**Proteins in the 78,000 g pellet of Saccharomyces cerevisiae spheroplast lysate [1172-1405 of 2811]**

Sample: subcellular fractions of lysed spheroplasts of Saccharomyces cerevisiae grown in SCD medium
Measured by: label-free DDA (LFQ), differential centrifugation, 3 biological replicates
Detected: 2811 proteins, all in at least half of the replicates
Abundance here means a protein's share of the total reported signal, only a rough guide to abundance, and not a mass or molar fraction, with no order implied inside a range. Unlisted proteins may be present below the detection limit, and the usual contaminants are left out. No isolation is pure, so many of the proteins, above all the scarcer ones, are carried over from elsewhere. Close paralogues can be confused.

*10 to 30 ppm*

| gene | protein id | description | known location |
| --- | --- | --- | --- |
| ACE2 | P21192 | Metallothionein expression activator | nucleus |
| ADD37 | Q03233 | Alpha1-proteinase inhibitor-degradation deficient protein 37 | cytoplasm |
| AGE1 | Q04412 | ADP-ribosylation factor GTPase-activating protein effector protein 1 | cytoplasm |
| AIR2 | Q12476 | Protein AIR2 | nucleus |
| ALG8 | P40351 | Dolichyl pyrophosphate Glc1Man9GlcNAc2 alpha-1,3-glucosyltransferase | endoplasmic reticulum |
| ALK1 | P43633 | Serine/threonine-protein kinase Haspin homolog ALK1 |  |
| APL6 | P46682 | AP-3 complex subunit beta | Golgi and cytoplasmic vesicle |
| APM4 | Q99186 | AP-2 complex subunit mu | membrane and clathrin-coated pit |
| APS3 | P47064 | AP-3 complex subunit sigma | Golgi and cytoplasmic vesicle membrane |
| APT1 | P49435 | Adenine phosphoribosyltransferase 1 | cytoplasm and nucleus |
| ARO8 | P53090 | Aromatic/aminoadipate aminotransferase 1 | cytoplasm |
| ASK1 | P35734 | DASH complex subunit ASK1 | nucleus and cytoplasm |
| ATF2 | P53296 | Alcohol O-acetyltransferase 2 | lipid droplet and endoplasmic reticulum |
| BAP2 | P38084 | Leu/Val/Ile amino-acid permease | cell membrane |
| BBC1 | P47068 | Myosin tail region-interacting protein MTI1 | cytoplasm and cytoskeleton |
| BET1 | P22804 | Protein transport protein BET1 | Golgi and endoplasmic reticulum |
| BGL2 | P15703 | Glucan 1,3-beta-glucosidase | secreted and cell wall |
| BMT5 | P40493 | 25S rRNA (uridine(2634)-N(3))-methyltransferase | nucleus and nucleolus |
| BMT6 | Q12291 | 25S rRNA (uridine(2843)-N(3))-methyltransferase | cytoplasm and nucleus |
| BRR2 | P32639 | Pre-mRNA-splicing helicase BRR2 | nucleus |
| BUD2 | P33314 | Inhibitory regulator protein BUD2/CLA2 |  |
| BUD3 | P25558 | Bud site selection protein 3 |  |
| BUG1 | Q12191 | Binder of USO1 and GRH1 protein 1 | cytoplasm and Golgi |
| BUR2 | Q05949 | Protein BUR2 | nucleus |
| BZZ1 | P38822 | Protein BZZ1 | cytoplasm and cytoskeleton |
| CBC2 | Q08920 | Nuclear cap-binding protein subunit 2 | nucleus and cytoplasm |
| CBP1 | P07252 | Cytochrome B pre-mRNA-processing protein 1 | mitochondrion |
| CDC14 | Q00684 | Tyrosine-protein phosphatase CDC14 | nucleus and nucleolus |
| CDC25 | P04821 | Cell division control protein 25 | membrane |
| CDC42 | P19073 | Cell division control protein 42 | cell membrane |
| CEG1 | Q01159 | mRNA-capping enzyme subunit alpha | nucleus |
| CRM2 | Q12275 | Homeostatic regulator of DAG | vacuole and mitochondrion |
| CTF18 | P49956 | Chromosome transmission fidelity protein 18 | nucleus |
| CUE3 | P53137 | RQC trigger complex subunit CUE3 | cytoplasm |
| CUE5 | Q08412 | Ubiquitin-binding protein CUE5 | cytoplasm |
| CWC2 | Q12046 | Pre-mRNA-splicing factor CWC2 | nucleus |
| CWP1 | P28319 | Cell wall protein CWP1 | secreted and cell wall |
| CYR1 | P08678 | Adenylate cyclase |  |
| DAD3 | P69850 | DASH complex subunit DAD3 | nucleus and cytoplasm |
| DCC1 | P25559 | Sister chromatid cohesion protein DCC1 |  |
| DDP1 | Q99321 | Diphosphoinositol polyphosphate phosphohydrolase DDP1 | cytoplasm and nucleus |
| DNF1 | P32660 | Phospholipid-transporting ATPase DNF1 | cell membrane and endosome membrane |
| DOT6 | P40059 | Transcriptional regulatory protein DOT6 | nucleus |
| DPB2 | P24482 | DNA polymerase epsilon subunit B | cytoplasm and nucleus |
| EAF3 | Q12432 | Chromatin modification-related protein EAF3 | nucleus |
| ECM2 | P38241 | Pre-mRNA-splicing factor SLT11 | nucleus |
| ECM32 | P32644 | Putative ATP-dependent RNA helicase ECM32 | cytoplasm |
| EDC1 | P53080 | Enhancer of mRNA-decapping protein 1 | cytoplasm |
| EDE1 | P34216 | EH domain-containing and endocytosis protein 1 | cytoplasm |
| ELF1 | P36053 | Transcription elongation factor 1 | nucleus |
| FAA3 | P39002 | Long-chain-fatty-acid--CoA ligase 3 | cell membrane |
| FAL1 | Q12099 | ATP-dependent RNA helicase FAL1 | nucleus and nucleolus |
| FPK1 | P53739 | Flippase kinase 1 | cytoplasm and cell membrane |
| FTR1 | P40088 | Plasma membrane iron permease | membrane |
| GDT1 | P38301 | Divalent cation/proton antiporter GDT1 | Golgi |
| GEF1 | P37020 | Anion/proton exchange transporter GEF1 | Golgi and endosome membrane |
| GLE2 | P40066 | mRNA export factor GLE2 | nucleus and nuclear pore complex |
| GLY1 | P37303 | Low specificity L-threonine aldolase |  |
| GNT1 | Q12096 | Glucose N-acetyltransferase 1 | Golgi and vacuole |
| GRX6 | Q12438 | Monothiol glutaredoxin-6 | vacuole |
| HCS1 | P34243 | DNA polymerase alpha-associated DNA helicase A | cytoplasm and nucleus |
| HFI1 | Q12060 | SAGA complex subunit HFI1 | nucleus |
| HIR3 | P47171 | Histone transcription regulator 3 | nucleus and chromosome |
| HIS1 | P00498 | ATP phosphoribosyltransferase | cytoplasm |
| HIS4 | P00815 | Histidine biosynthesis trifunctional protein |  |
| HOM3 | P10869 | Aspartokinase |  |
| HSH155 | P49955 | U2 snRNP component HSH155 | nucleus |
| HST2 | P53686 | NAD-dependent protein deacetylase HST2 | cytoplasm and nucleus |
| HUA2 | Q12134 | Protein HUA2 | cytoplasm |
| HYR1 | P40581 | Glutathione peroxidase-like peroxiredoxin HYR1 | cytoplasm and mitochondrion |
| IGO2 | Q9P305 | mRNA stability protein IGO2 | cytoplasm and nucleus |
| INO4 | P13902 | Protein INO4 | nucleus |
| IOC4 | Q04213 | ISWI one complex protein 4 | nucleus |
| IRA1 | P18963 | Inhibitory regulator protein IRA1 | cytoplasm |
| IRC24 | P40580 | Benzil reductase ((S)-benzoin forming) IRC24 |  |
| IRE1 | P32361 | Serine/threonine-protein kinase/endoribonuclease IRE1 | endoplasmic reticulum |
| IRR1 | P40541 | Cohesin subunit SCC3 | nucleus and chromosome |
| IXR1 | P33417 | Intrastrand cross-link recognition protein | nucleus |
| KSP1 | P38691 | Serine/threonine-protein kinase KSP1 | nucleus |
| KTR4 | P38131 | Probable mannosyltransferase KTR4 | membrane |
| LAA1 | P39526 | AP-1 accessory protein LAA1 | Golgi and cytoplasmic vesicle |
| LAA2 | P32788 | Clathrin adapter accessory protein LAA2 | cytoplasmic vesicle and clathrin-coated vesicle |
| LTP1 | P40347 | Low molecular weight phosphotyrosine protein phosphatase | cytoplasm |
| MAG2 | Q06436 | E3 ubiquitin-protein ligase MAG2 | cytoplasm |
| MAK3 | Q03503 | N-alpha-acetyltransferase 30 | cytoplasm and nucleus |
| MCM2 | P29469 | DNA replication licensing factor MCM2 | nucleus |
| MCM4 | P30665 | DNA replication licensing factor MCM4 | nucleus |
| MDR1 | P53258 | GTPase-activating protein GYP2 | cytoplasm |
| MDS3 | P53094 | Negative regulator of sporulation MDS3 | cytoplasm |
| MED1 | Q12321 | Mediator of RNA polymerase II transcription subunit 1 | nucleus |
| MED4 | Q12343 | Mediator of RNA polymerase II transcription subunit 4 | nucleus |
| MET17 | P06106 | Homocysteine/cysteine synthase | cytoplasm |
| MIT1 | P40002 | Transcriptional regulator MIT1 | cytoplasm and nucleus |
| MRH1 | Q12117 | Protein MRH1 | cell membrane and mitochondrion |
| MSC1 | Q03104 | Meiotic sister chromatid recombination protein 1 |  |
| MSH6 | Q03834 | DNA mismatch repair protein MSH6 | nucleus |
| MSO1 | P53604 | Protein MSO1 |  |
| MVD1 | P32377 | Diphosphomevalonate decarboxylase |  |
| MYO5 | Q04439 | Myosin-5 | cytoplasm and cytoskeleton |
| NAB6 | Q03735 | RNA-binding protein NAB6 | cytoplasm |
| NCB2 | Q92317 | Negative cofactor 2 complex subunit beta | nucleus |
| NCE102 | Q12207 | Non-classical export protein 2 | cell membrane |
| NET1 | P47035 | Nucleolar protein NET1 | nucleus and nucleolus |
| NGG1 | P32494 | SAGA complex subunit NGG1 | nucleus |
| NGL2 | Q03264 | RNA exonuclease NGL2 | cytoplasm and nucleus |
| NMD2 | P38798 | Nonsense-mediated mRNA decay protein 2 | cytoplasm |
| NPL6 | P32832 | Chromatin structure-remodeling complex subunit RSC7 | nucleus |
| NUP116 | Q02630 | Nucleoporin NUP116/NSP116 | nucleus and nuclear pore complex |
| NUT1 | P53114 | Mediator of RNA polymerase II transcription subunit 5 | nucleus |
| OCH1 | P31755 | Initiation-specific alpha-1,6-mannosyltransferase | endoplasmic reticulum and Golgi |
| OSH2 | Q12451 | Oxysterol-binding protein homolog 2 | cell membrane and endoplasmic reticulum |
| OSH3 | P38713 | Oxysterol-binding protein homolog 3 | cytoplasm and endoplasmic reticulum |
| OTU2 | P38747 | OTU domain-containing protein 2 |  |
| PAM1 | P37304 | Protein PAM1 |  |
| PAT1 | P25644 | Deadenylation-dependent mRNA-decapping factor PAT1 | cytoplasm and nucleus |
| PCF11 | P39081 | Protein PCF11 | nucleus |
| PDE2 | P06776 | 3',5'-cyclic-nucleotide phosphodiesterase 2 |  |
| PDS5 | Q04264 | Sister chromatid cohesion protein PDS5 | nucleus |
| POF1 | P25576 | Nicotinamide mononucleotide adenylyltransferase | cytoplasm and nucleus |
| POL1 | P13382 | DNA polymerase alpha catalytic subunit A | nucleus |
| POL31 | P46957 | DNA polymerase delta small subunit | nucleus |
| POP1 | P41812 | Ribonucleases P/MRP protein subunit POP1 | cytoplasm and nucleus |
| POP5 | P28005 | Ribonuclease P/MRP protein subunit POP5 | cytoplasm and nucleus |
| PPN1 | Q04119 | Endopolyphosphatase | vacuole and cytoplasm |
| PRB1 | P09232 | Cerevisin | vacuole |
| PRE1 | P22141 | Proteasome subunit beta type-4 | cytoplasm and nucleus |
| PRE2 | P30656 | Proteasome subunit beta type-5 | cytoplasm and nucleus |
| PRE3 | P38624 | Proteasome subunit beta type-1 | cytoplasm and nucleus |
| PRE4 | P30657 | Proteasome subunit beta type-7 | cytoplasm and nucleus |
| PRE7 | P23724 | Proteasome subunit beta type-6 | cytoplasm and nucleus |
| PRS2 | P38620 | Ribose-phosphate pyrophosphokinase 2 | cytoplasm |
| PUF3 | Q07807 | mRNA-binding protein PUF3 | mitochondrion and cytoplasm |
| PUF4 | P25339 | Pumilio homology domain family member 4 |  |
| PUP1 | P25043 | Proteasome subunit beta type-2 | cytoplasm and nucleus |
| PUP2 | P32379 | Proteasome subunit alpha type-5 | cytoplasm and nucleus |
| RAD23 | P32628 | UV excision repair protein RAD23 | nucleus and cytoplasm |
| RAD26 | P40352 | DNA repair and recombination protein RAD26 | nucleus |
| RAD3 | P06839 | General transcription and DNA repair factor IIH helicase subunit XPD/RAD3 | nucleus |
| RAF1 | Q06891 | Trans-acting factor D |  |
| RCO1 | Q04779 | Transcriptional regulatory protein RCO1 | nucleus |
| REF2 | P42073 | RNA end formation protein 2 | nucleus |
| RGD3 | P38870 | Rho-GTPase-activating protein RGD3 | cytoplasmic vesicle membrane and cell membrane |
| RGR1 | P19263 | Mediator of RNA polymerase II transcription subunit 14 | nucleus |
| RIB4 | P50861 | 6,7-dimethyl-8-ribityllumazine synthase | mitochondrion |
| RIM8 | P53179 | pH-response regulator protein palF/RIM8 |  |
| RNA15 | P25299 | mRNA 3'-end-processing protein RNA15 | nucleus |
| RNR2 | P09938 | Ribonucleoside-diphosphate reductase small chain 1 | nucleus |
| RNR4 | P49723 | Ribonucleoside-diphosphate reductase small chain 2 | nucleus |
| RPB7 | P34087 | DNA-directed RNA polymerase II subunit RPB7 | nucleus and cytoplasm |
| RPH1 | P39956 | DNA damage-responsive transcriptional repressor RPH1 | nucleus |
| RPN1 | P38764 | 26S proteasome regulatory subunit RPN1 |  |
| RPN10 | P38886 | 26S proteasome regulatory subunit RPN10 |  |
| RPN11 | P43588 | Ubiquitin carboxyl-terminal hydrolase RPN11 |  |
| RPN12 | P32496 | 26S proteasome regulatory subunit RPN12 |  |
| RPN2 | P32565 | 26S proteasome regulatory subunit RPN2 |  |
| RPN8 | Q08723 | 26S proteasome regulatory subunit RPN8 |  |
| RPT2 | P40327 | 26S proteasome regulatory subunit 4 homolog | cytoplasm and nucleus |
| RSC3 | Q06639 | Chromatin structure-remodeling complex protein RSC3 | nucleus |
| RTK1 | Q12100 | Probable serine/threonine-protein kinase RTK1 |  |
| RTT107 | P38850 | Regulator of Ty1 transposition protein 107 | nucleus |
| SAC6 | P32599 | Fimbrin |  |
| SEA4 | P38164 | SEH-associated protein 4 | cytoplasm and vacuole |
| SEC65 | P29478 | Signal recognition particle subunit SEC65 | cytoplasm |
| SEC7 | P11075 | ADP-ribosylation factor guanine nucleotide-exchange factor SEC7 | cytoplasm and Golgi |
| SED5 | Q01590 | Integral membrane protein SED5 | membrane and Golgi |
| SGF73 | P53165 | SAGA complex subunit SGF73 | nucleus and cytoplasm |
| SGN1 | P40561 | RNA-binding protein SGN1 | cytoplasm |
| SGT1 | Q08446 | Protein SGT1 |  |
| SHS1 | Q07657 | Seventh homolog of septin 1 | membrane and bud neck |
| SIN4 | P32259 | Mediator of RNA polymerase II transcription subunit 16 | nucleus |
| SKT5 | P34226 | Chitin synthase regulator SKT5 | cell membrane |
| SMD1 | Q02260 | Small nuclear ribonucleoprotein Sm D1 | nucleus and cytoplasm |
| SMD2 | Q06217 | Small nuclear ribonucleoprotein Sm D2 | nucleus and cytoplasm |
| SMY1 | P32364 | Kinesin-related protein SMY1 | cytoplasm and cytoskeleton |
| SNF1 | P06782 | Carbon catabolite-derepressing protein kinase | cytoplasm and nucleus |
| SNF2 | P22082 | Transcription regulatory protein SNF2 | nucleus |
| SNU114 | P36048 | Pre-mRNA-splicing factor SNU114 | nucleus |
| SNX4 | P47057 | Sorting nexin-4 | cytoplasm and cytosol |
| SOL2 | P37262 | 6-phosphogluconolactonase-like protein 2 | cytoplasm |
| SPC19 | Q03954 | DASH complex subunit SPC19 | nucleus and cytoplasm |
| SPC34 | P36131 | DASH complex subunit SPC34 | nucleus and cytoplasm |
| SPT4 | P32914 | Transcription elongation factor SPT4 | nucleus and chromosome |
| SRB2 | P34162 | Mediator of RNA polymerase II transcription subunit 20 | nucleus |
| SRB7 | P47822 | Mediator of RNA polymerase II transcription subunit 21 | nucleus |
| SRP14 | P38985 | Signal recognition particle subunit SRP14 | cytoplasm and nucleus |
| SSF2 | Q12153 | Ribosome biogenesis protein SSF2 | nucleus and nucleolus |
| STE11 | P23561 | Serine/threonine-protein kinase STE11 |  |
| STE18 | P18852 | Guanine nucleotide-binding protein subunit gamma | membrane |
| TAF10 | Q12030 | SAGA complex/transcription factor TFIID complex subunit TAF10 | nucleus |
| TAF12 | Q03761 | SAGA complex/transcription factor TFIID complex subunit TAF12 | nucleus |
| TAP42 | Q04372 | Type 2A phosphatase-associated protein 42 |  |
| TFB2 | Q02939 | General transcription and DNA repair factor IIH subunit TFB2 | nucleus |
| TFB5 | Q3E7C1 | General transcription and DNA repair factor IIH subunit TFB5 | nucleus |
| TFG1 | P41895 | Transcription initiation factor IIF subunit alpha | nucleus |
| TLG1 | Q03322 | t-SNARE affecting a late Golgi compartment protein 1 | Golgi and early endosome membrane |
| TLG2 | Q08144 | t-SNARE affecting a late Golgi compartment protein 2 | Golgi and endosome membrane |
| TMA17 | Q12513 | Translation machinery-associated protein 17 | cytoplasm and nucleus |
| TPM1 | P17536 | Tropomyosin-1 | cytoplasm and cytoskeleton |
| TPT1 | Q12272 | tRNA 2'-phosphotransferase |  |
| TRP4 | P07285 | Anthranilate phosphoribosyltransferase |  |
| TRS130 | Q03660 | Trafficking protein particle complex II-specific subunit 130 | Golgi |
| TRS65 | P32893 | Trafficking protein particle complex II-specific subunit 65 | cytoplasm and Golgi |
| TUB1 | P09733 | Tubulin alpha-1 chain | cytoplasm and cytoskeleton |
| TUB2 | P02557 | Tubulin beta chain | cytoplasm and cytoskeleton |
| TVP23 | P38962 | Golgi apparatus membrane protein TVP23 | Golgi |
| TY1B-OL | Q12273 | Transposon Ty1-OL Gag-Pol polyprotein | cytoplasm and nucleus |
| UBC13 | P52490 | Ubiquitin-conjugating enzyme E2 13 |  |
| UIP3 | P39547 | ULP1-interacting protein 3 | nucleus and cell membrane |
| UNG1 | P12887 | Uracil-DNA glycosylase | mitochondrion and nucleus |
| UPF3 | P48412 | Nonsense-mediated mRNA decay protein 3 | nucleus |
| URA6 | P15700 | Uridylate kinase | cytoplasm and nucleus |
| UTR1 | P21373 | NAD(+) kinase |  |
| VMA5 | P31412 | V-type proton ATPase subunit C | vacuole |
| VPS21 | P36017 | Vacuolar protein sorting-associated protein 21 | endosome membrane and mitochondrion |
| VPS30 | Q02948 | Vacuolar protein sorting-associated protein 30 | endosome membrane and vacuole |
| VPS52 | P39904 | Vacuolar protein sorting-associated protein 52 | Golgi and endosome membrane |
| VPS53 | P47061 | Vacuolar protein sorting-associated protein 53 | Golgi and endosome membrane |
| YDL144C | Q07589 | Uncharacterized protein YDL144C | cytoplasm and nucleus |
| YDR514C | Q04408 | Uncharacterized protein YDR514C | nucleus and mitochondrion |
| YER137C | P40083 | Uncharacterized protein YEL137C |  |
| YGR210C | P42942 | Uncharacterized GTP-binding protein YGR210C |  |
| YHL017W | P38745 | Uncharacterized membrane protein YHL071W | Golgi |
| YKT6 | P36015 | Synaptobrevin homolog YKT6 | cell membrane |
| YLR108C | Q12259 | BTB/POZ domain-containing protein YLR108C | nucleus |
| YLR407W | Q06070 | Uncharacterized protein YLR407W | cytoplasm and cell cortex |
| YML131W | Q03102 | Uncharacterized membrane protein YML131W | membrane |
| YMR155W | Q03795 | Uncharacterized membrane protein YMR155W | membrane |
| YND1 | P40009 | Golgi apyrase | Golgi and membrane |
| YNL193W | P53870 | Uncharacterized protein YNL193W |  |
| YOP1 | Q12402 | Protein YOP1 | endoplasmic reticulum and Golgi |
| YOR283W | Q12040 | Broad-specificity phosphatase YOR283W | cytoplasm and nucleus |
| YPK2 | P18961 | Serine/threonine-protein kinase YPK2/YKR2 | cytoplasm |
| YPR089W | O13585 | Dilute domain-containing protein YPR089W | Golgi |
| YTA6 | P40328 | Probable 26S proteasome subunit YTA6 |  |